Title: Srp72 (Signal recognition particle subunit SRP72) in Drosophila melanogaster

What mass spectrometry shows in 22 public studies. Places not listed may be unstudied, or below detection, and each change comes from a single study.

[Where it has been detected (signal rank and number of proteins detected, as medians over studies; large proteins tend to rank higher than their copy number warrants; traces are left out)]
• male accessory gland — #440 of 1500 (1 study)
• midgut — #660 of 2400 (1 study)
• trachea — #390 of 700 (1 study)
• S2 cells — #590 of 1400 (1 study)
• S2 cells (Drosophila melanogaster with Cricket paralysis virus) — #610 of 1400 (1 study)
• embryo — #700 of 1600 (1 study)
• testis — #1400 of 5700 (1 study)
• prepupa — #1500 of 6900 (1 study)
• head — #1300 of 5300 (3 studies, 880 to 1500)
• larva — #1400 of 5100 (2 studies, 1300 to 1400)
• S2R+ cells — #1300 of 4200 (1 study)
• whole body — #1400 of 4900 (2 studies, 1000 to 1800)
• flight muscle — #1000 of 2200 (1 study)

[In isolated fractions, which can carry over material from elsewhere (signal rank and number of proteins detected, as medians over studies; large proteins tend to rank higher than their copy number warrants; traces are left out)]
• S2 cells, lipid droplets — #420 of 4100 (1 study)
• L2-4 cells, final pellet — #680 of 3300 (1 study)
• embryo, nucleus — #700 of 3600 (1 study)
• L2-4 cells, membranes — #1000 of 3900 (1 study)

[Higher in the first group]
• P. entomophila infection (16 h) vs uninfected, in dissected guts of adult female Drosophila melanogaster: 2-fold (n=5)

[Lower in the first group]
• POLγ exonuclease-deficient mtDNA mutator vs tamas wild-type control, in fat body of third instar Drosophila melanogaster larvae: 1.6-fold (n=4)

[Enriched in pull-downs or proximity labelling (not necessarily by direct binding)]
• cytosolic V5-TurboID vs lacZ without TurboID, in NeutrAvidin pull-downs of biotinylated proteins from fat body of Drosophila melanogaster larvae 0 h after wing imaginal disc ablation: 4.7-fold (n=3)
• cytosolic V5-TurboID vs lacZ without TurboID, in NeutrAvidin pull-downs of biotinylated proteins from fat body of non-ablated Drosophila melanogaster larvae, sampled at the 0 h time point: 11-fold (n=3)
• Vasa-GFP pull-down vs GFP alone, in anti-GFP pull-downs from ovaries of transgenic Drosophila melanogaster flies: 9.8-fold (n=3)
• UV crosslinked vs non-crosslinked, in oligo-dT polyA+ RNA pull-downs from Drosophila S2 cells: 6.8-fold (n=3)

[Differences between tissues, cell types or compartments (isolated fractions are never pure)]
• jump muscle vs flight muscle, in Drosophila melanogaster: 1.6-fold higher (n=2)